== Mouse embryonic stem cells with miniTurbo-tagged ZCCHC8: streptavidin capture after 1 h of added biotin versus none ==

ZCCHC8, the scaffold of the NEXT complex that directs nuclear RNAs to the RNA exosome, was tagged at its own gene with the biotin ligase miniTurbo in mouse embryonic stem cells. This comparison contrasts biotinylated proteins captured on streptavidin after one hour of added biotin with those from the same cells given no extra biotin. The difference shows which proteins need the added biotin to become labelled by the bait.

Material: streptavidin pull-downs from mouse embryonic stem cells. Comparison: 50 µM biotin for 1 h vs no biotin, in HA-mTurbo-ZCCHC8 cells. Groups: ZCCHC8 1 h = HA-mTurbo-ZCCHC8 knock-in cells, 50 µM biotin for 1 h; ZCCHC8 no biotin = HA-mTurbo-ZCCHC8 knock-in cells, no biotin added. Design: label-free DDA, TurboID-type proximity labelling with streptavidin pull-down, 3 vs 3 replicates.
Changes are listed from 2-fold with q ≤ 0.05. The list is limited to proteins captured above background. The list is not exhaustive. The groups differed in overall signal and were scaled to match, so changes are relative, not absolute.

Of 1127 proteins compared, 180 were higher and 2 lower in “ZCCHC8 1 h” than in “ZCCHC8 no biotin”.

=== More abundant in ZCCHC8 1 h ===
  Knl1 (Outer kinetochore KNL1 complex subunit KNL1) [48×, 3/3 agree]
  Kif22 (Kinesin-like protein KIF22) [29×, 3/3 agree]
  Taf7 (Transcription initiation factor TFIID subunit 7) [26×, 3/3 agree]
  Emsy (BRCA2-interacting transcriptional repressor EMSY) [23×, 3/3 agree]
  Tet2 (Methylcytosine dioxygenase TET2) [20×, 3/3 agree]
  Tpx2 (Targeting protein for Xklp2) [18×, 3/3 agree]
  Knop1 (Lysine-rich nucleolar protein 1) [17×, 3/3 agree]
  Tasor (Protein TASOR) [16×, 3/3 agree]
  Ppil2 (RING-type E3 ubiquitin-protein ligase PPIL2) [16×, 3/3 agree]
  Cwf19l2 (CWF19-like protein 2) [12×, 3/3 agree]
  Setd2 (Histone-lysine N-methyltransferase SETD2) [12×, 3/3 agree]
  Ncoa2 (Nuclear receptor coactivator 2) [11×, 3/3 agree]
  Prr12 (Proline-rich protein 12) [11×, 3/3 agree]
  Rbm6 (RNA binding motif protein 6) [10×, 3/3 agree]
  Rnf20 (E3 ubiquitin-protein ligase BRE1A) [9.4×, 3/3 agree]
  Ints12 (Integrator complex subunit 12) [8.8×, 3/3 agree]
  Cwf19l1 (CWF19-like protein 1) [8.4×, 3/3 agree]
  Tfip11 (Tuftelin-interacting protein 11) [8.2×, 3/3 agree]
  Sugp1 (SURP and G-patch domain-containing protein 1) [7.3×, 3/3 agree]
  Chd8 (Chromodomain-helicase-DNA-binding protein 8) [7.3×, 3/3 agree]
  Prcc (Papillary Renal Cell carcinoma (Translocation-associated)) [7.2×, 3/3 agree]
  Zc3h14 (Zinc finger CCCH domain-containing protein 14) [7.2×, 3/3 agree]
  Taf6 (Transcription initiation factor TFIID subunit 6) [6.9×, 3/3 agree]
  Ubr5 (E3 ubiquitin-protein ligase UBR5) [6.7×, 3/3 agree]
  Qser1 (Glutamine and serine-rich protein 1) [6.7×, 3/3 agree]
  Larp7 (La-related protein 7) [6.6×, 3/3 agree]
  Tdp2 (Tyrosyl-DNA phosphodiesterase 2) [6.6×, 3/3 agree]
  Gpatch4 (G patch domain-containing protein 4) [6.4×, 3/3 agree]
  Anln (Anillin) [6.4×, 3/3 agree]
  Rnf40 (E3 ubiquitin-protein ligase BRE1B) [6.4×, 3/3 agree]
  Kif23 (Kinesin-like protein KIF23) [6.4×, 3/3 agree]
  Gtf2e2 (General transcription factor IIE subunit 2) [6.4×, 3/3 agree]
  Hmces (Abasic site processing protein HMCES) [6.3×, 3/3 agree]
  Csnk2a1 (Casein kinase II subunit alpha) [6.3×, 3/3 agree]
  Papolg (Poly(A) polymerase gamma) [6.2×, 3/3 agree]
  Ess2 (Splicing factor ESS-2 homolog) [6×, 3/3 agree]
  Rbm27 (RNA-binding protein 27) [5.9×, 3/3 agree]
  Cdca2 (Cell division cycle-associated protein 2) [5.8×, 3/3 agree]
  Cdc73 (Parafibromin) [5.7×, 3/3 agree]
  Edc3 (Enhancer of mRNA-decapping protein 3) [5.7×, 3/3 agree]
  Topbp1 (DNA topoisomerase 2-binding protein 1) [5.7×, 3/3 agree]
  Slu7 (Pre-mRNA-splicing factor SLU7) [5.6×, 3/3 agree]
  Strbp (Spermatid perinuclear RNA-binding protein) [5.5×, 3/3 agree]
  Nanog (Homeobox protein NANOG) [5.4×, 3/3 agree]
  Brd4 (Bromodomain-containing protein 4) [5.4×, 3/3 agree]
  Ncor1 (Nuclear receptor corepressor 1) [5.3×, 3/3 agree]
  Racgap1 (Rac GTPase-activating protein 1) [5.3×, 3/3 agree]
  Depdc7 (DEP domain-containing protein 7) [5.2×, 3/3 agree]
  Ncor2 (Nuclear receptor corepressor 2) [5.1×, 3/3 agree]
  Znf106 (Zinc finger protein 106) [5×, 3/3 agree]
  Ppie (Peptidyl-prolyl cis-trans isomerase E) [5×, 3/3 agree]
  Kif2c (Kinesin-like protein KIF2C) [4.9×, 3/3 agree]
  Pola2 (DNA polymerase alpha subunit B) [4.9×, 3/3 agree]
  Pak2 (Serine/threonine-protein kinase PAK 2) [4.8×, 3/3 agree]
  Celf1 (CUGBP Elav-like family member 1) [4.7×, 3/3 agree]
  Hnrnpul1 (Heterogeneous nuclear ribonucleoprotein U-like protein 1) [4.6×, 3/3 agree]
  Nvl (Nuclear valosin-containing protein-like) [4.6×, 3/3 agree]
  Nsrp1 (Nuclear speckle splicing regulatory protein 1) [4.5×, 3/3 agree]
  Taf9/Taf9b (Transcription initiation factor TFIID subunit 9) [4.5×, 3/3 agree]
  C1d (Nuclear nucleic acid-binding protein C1D) [4.4×, 3/3 agree]
  Fam50a (Protein FAM50A) [4.4×, 3/3 agree]
  Zc3h11a (Zinc finger CCCH domain-containing protein 11A) [4.3×, 3/3 agree]
  Ep400 (E1A-binding protein p400) [4.3×, 3/3 agree]
  Rad50 (DNA repair protein RAD50) [4.3×, 3/3 agree]
  Phf3 (PHD finger protein 3) [4.1×, 3/3 agree]
  Sf3b5 (Splicing factor 3B subunit 5) [4.1×, 3/3 agree]
  Gtf2i (General transcription factor II-I) [4.1×, 3/3 agree]
  Sugp2 (SURP and G-patch domain-containing protein 2) [4.1×, 3/3 agree]
  Tox4/Tox3 (TOX high mobility group box family member 4) [4×, 3/3 agree]
  Raver1 (Ribonucleoprotein PTB-binding 1) [4×, 3/3 agree]
  Haus3 (HAUS augmin-like complex subunit 3) [4×, 3/3 agree]
  Igbp1 (Immunoglobulin-binding protein 1) [3.8×, 3/3 agree]
  Wac (WW domain-containing adapter protein with coiled-coil) [3.7×, 3/3 agree]
  Wbp11 (WW domain-binding protein 11) [3.7×, 3/3 agree]
  Jpt1 (Jupiter microtubule associated homolog 1) [3.6×, 3/3 agree]
  Crnkl1 (Crooked neck-like protein 1) [3.6×, 3/3 agree]
  Tlk2 (Serine/threonine-protein kinase tousled-like 2) [3.6×, 3/3 agree]
  Tcea1 (Transcription elongation factor A protein 1) [3.6×, 3/3 agree]
  Sf3b3 (Splicing factor 3B subunit 3) [3.5×, 3/3 agree]
  Xab2 (Pre-mRNA-splicing factor SYF1) [3.5×, 3/3 agree]
  Leng8 (Leukocyte receptor cluster member 8 homolog) [3.5×, 3/3 agree]
  Paf1 (RNA polymerase II-associated factor 1 homolog) [3.5×, 3/3 agree]
  Pola1 (DNA polymerase alpha catalytic subunit) [3.5×, 3/3 agree]
  Haus1 (HAUS augmin-like complex subunit 1) [3.3×, 3/3 agree]
  Tjp2 (Tight junction protein 2) [3.3×, 3/3 agree]
  Ik (Protein Red) [3.3×, 3/3 agree]
  Safb (Scaffold attachment factor B1) [3.3×, 3/3 agree]
  Cdc40 (Pre-mRNA-processing factor 17) [3.3×, 3/3 agree]
  Ppp1r10 (Serine/threonine-protein phosphatase 1 regulatory subunit 10) [3.3×, 3/3 agree]
  Zfp980 (Zinc finger protein 980) [3.3×, 3/3 agree]
  Rtf1 (RNA polymerase-associated protein RTF1 homolog) [3.3×, 3/3 agree]
  Ppih (Peptidyl-prolyl cis-trans isomerase H) [3.3×, 3/3 agree]
  Gps2 (G protein pathway suppressor 2) [3.2×, 3/3 agree]
  Srfbp1 (Serum response factor-binding protein 1) [3.2×, 3/3 agree]
  Naf1 (H/ACA ribonucleoprotein complex non-core subunit NAF1) [3.2×, 3/3 agree]
  Psmc4 (26S proteasome regulatory subunit 6B) [3.1×, 3/3 agree]
  Dcaf13 (DDB1- and CUL4-associated factor 13) [3.1×, 3/3 agree]
  Ppil1 (Peptidyl-prolyl cis-trans isomerase-like 1) [3.1×, 3/3 agree]
  Mphosph8 (M-phase phosphoprotein 8) [3×, 3/3 agree]
  Tpr (Nucleoprotein TPR) [3×, 3/3 agree]
  Tpd52l2 (Tumor protein D54) [3×, 3/3 agree]
  Nup98 (Nuclear pore complex protein Nup98-Nup96) [3×, 3/3 agree]
  Tgs1 (Trimethylguanosine synthase) [3×, 3/3 agree]
  Mnat1 (CDK-activating kinase assembly factor MAT1) [2.9×, 3/3 agree]
  Rnaseh2b (Ribonuclease H2 subunit B) [2.9×, 3/3 agree]
  Mki67 (Proliferation marker protein Ki-67) [2.9×, 3/3 agree]
  Psme3ip1 (PSME3-interacting protein) [2.9×, 3/3 agree]
  Ythdc1 (YTH domain-containing protein 1) [2.9×, 3/3 agree]
  Znf318 (Zinc finger protein 318) [2.8×, 3/3 agree]
  Wapl (Wings apart-like protein homolog) [2.8×, 3/3 agree]
  Cdkn2aip (CDKN2A-interacting protein) [2.8×, 3/3 agree]
  Bptf (Bromodomain PHD finger transcription factor) [2.7×, 3/3 agree]
  Fubp1 (Far upstream element-binding protein 1) [2.7×, 3/3 agree]
  Spag7 (Sperm-associated antigen 7) [2.7×, 3/3 agree]
  Rbm22 (Pre-mRNA-splicing factor RBM22) [2.7×, 3/3 agree]
  Rprd2 (Regulation of nuclear pre-mRNA domain-containing protein 2) [2.7×, 3/3 agree]
  Rpl6 (Large ribosomal subunit protein eL6) [2.7×, 3/3 agree]
  Dnttip2 (Deoxynucleotidyltransferase terminal-interacting protein 2) [2.7×, 3/3 agree]
  Mastl (Serine/threonine-protein kinase greatwall) [2.6×, 3/3 agree]
  Jmjd1c (Probable JmjC domain-containing histone demethylation protein 2C) [2.6×, 3/3 agree]
  Trir (Telomerase RNA component interacting RNase) [2.6×, 2/2 agree]
  Hspbap1 (HSPB1-associated protein 1) [2.6×, 3/3 agree]
  Cfdp1 (Craniofacial development protein 1) [2.6×, 3/3 agree]
  Gatad2a (Transcriptional repressor p66 alpha) [2.6×, 3/3 agree]
  Ylpm1 (YLP motif-containing protein 1) [2.6×, 3/3 agree]
  Ilf3 (Interleukin enhancer-binding factor 3) [2.6×, 3/3 agree]
  Sde2 (Splicing regulator SDE2) [2.6×, 3/3 agree]
  Gtf2f2 (General transcription factor IIF subunit 2) [2.6×, 3/3 agree]
  Mlh1 (DNA mismatch repair protein Mlh1) [2.5×, 3/3 agree]
  2410004B18Rik (UPF0690 protein C1orf52 homolog) [2.5×, 3/3 agree]
  Cul4b (Cullin-4B) [2.5×, 3/3 agree]
  Crip2 (Cysteine-rich protein 2) [2.5×, 3/3 agree]
  Nop10 (H/ACA ribonucleoprotein complex subunit 3) [2.5×, 3/3 agree]
  Haus5 (HAUS augmin-like complex subunit 5) [2.5×, 3/3 agree]
  Wrnip1 (ATPase WRNIP1) [2.5×, 3/3 agree]
  Hells (Lymphocyte-specific helicase) [2.5×, 3/3 agree]
  Ogt (UDP-N-acetylglucosamine--peptide N-acetylglucosaminyltransferase 110 kDa subunit) [2.4×, 3/3 agree]
  Wdr70 (WD repeat-containing protein 70) [2.4×, 3/3 agree]
  Ccnt1 (Cyclin-T1) [2.4×, 3/3 agree]
  Xiap (E3 ubiquitin-protein ligase XIAP) [2.4×, 3/3 agree]
  Cdk13 (Cyclin-dependent kinase 13) [2.4×, 3/3 agree]
  Zfr (Zinc finger RNA-binding protein) [2.4×, 3/3 agree]
  Dhx37 (DEAH (Asp-Glu-Ala-His) box polypeptide 37) [2.4×, 3/3 agree]
  Dbr1 (Lariat debranching enzyme) [2.4×, 3/3 agree]
  Mre11 (Double-strand break repair protein MRE11) [2.3×, 3/3 agree]
  Dhx35 (Probable ATP-dependent RNA helicase DHX35) [2.3×, 3/3 agree]
  Srrt (Serrate RNA effector molecule homolog) [2.3×, 3/3 agree]
  Znf609 (Zinc finger protein 609) [2.3×, 3/3 agree]
  Pdcd11 (Protein RRP5 homolog) [2.3×, 3/3 agree]
  Ppid (Peptidyl-prolyl cis-trans isomerase D) [2.3×, 3/3 agree]
  Tdrp (Testis development-related protein) [2.3×, 3/3 agree]
  Srsf10 (Serine/arginine-rich splicing factor 10) [2.3×, 3/3 agree]
  Haus8 (HAUS augmin-like complex subunit 8) [2.3×, 3/3 agree]
  Rbbp6 (E3 ubiquitin-protein ligase RBBP6) [2.2×, 3/3 agree]
  Zc3h18 (Zinc finger CCCH domain-containing protein 18) [2.2×, 3/3 agree]
  Plrg1 (Pleiotropic regulator 1) [2.2×, 3/3 agree]
  Phax (Phosphorylated adapter RNA export protein) [2.2×, 3/3 agree]
  Znf638 (Zinc finger protein 638) [2.2×, 3/3 agree]
  Stmn2 (Stathmin-2) [2.2×, 3/3 agree]
  Znhit6 (Box C/D snoRNA protein 1) [2.2×, 3/3 agree]
  Psme3 (Proteasome activator complex subunit 3) [2.2×, 3/3 agree]
  Ncbp1 (Nuclear cap-binding protein subunit 1) [2.1×, 3/3 agree]
  Nhp2 (H/ACA ribonucleoprotein complex subunit 2) [2.1×, 3/3 agree]
  Magohb/Magoh (Protein mago nashi homolog 2) [2.1×, 3/3 agree]
  Jpt2 (Jupiter microtubule associated homolog 2) [2.1×, 3/3 agree]
  Aifm1 (Apoptosis-inducing factor 1, mitochondrial) [2.1×, 3/3 agree]
  Rpa1 (Replication protein A 70 kDa DNA-binding subunit) [2.1×, 3/3 agree]
  Taf15 (TAF15 RNA polymerase II, TATA box binding protein (TBP)-associated factor) [2.1×, 3/3 agree]
  Gatad2b (Transcriptional repressor p66-beta) [2.1×, 3/3 agree]
  Poldip3 (Polymerase delta-interacting protein 3) [2.1×, 3/3 agree]
  Pcnp (PEST proteolytic signal-containing nuclear protein) [2.1×, 3/3 agree]
  Ppp2r2d (Serine/threonine-protein phosphatase 2A 55 kDa regulatory subunit B delta isoform) [2×, 3/3 agree]
  Rbmx2 (RNA-binding motif protein, X-linked 2) [2×, 3/3 agree]
  Snw1 (SNW domain-containing protein 1) [2×, 3/3 agree]
  Ddx42 (ATP-dependent RNA helicase DDX42) [2×, 3/3 agree]
  Ppp4r3a (Serine/threonine-protein phosphatase 4 regulatory subunit 3A) [2×, 3/3 agree]
  Haus2 (HAUS augmin-like complex subunit 2) [2×, 3/3 agree]
  Hcfc1 (Host cell factor 1) [2×, 3/3 agree]
  Snrpd2 (Small nuclear ribonucleoprotein Sm D2) [2×, 3/3 agree]
  Rbm12 (RNA-binding protein 12) [2×, 3/3 agree]

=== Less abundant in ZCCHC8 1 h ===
  Rpa3 (Replication protein A 14 kDa subunit) [2.4×, 3/3 agree]
  Srsf1 (Serine/arginine-rich splicing factor 1) [2.1×, 3/3 agree]

MTR4 and the exosome are not among the main gains because the bait labels its closest partners from medium biotin alone. The extra labelling picks up transcription and chromatin regulators such as TET2, SETD2, EMSY, the TFIID subunits TAF6 and TAF7, and NCOR2. Mitotic proteins such as KNL1, KIF22, TPX2 and anillin also rise.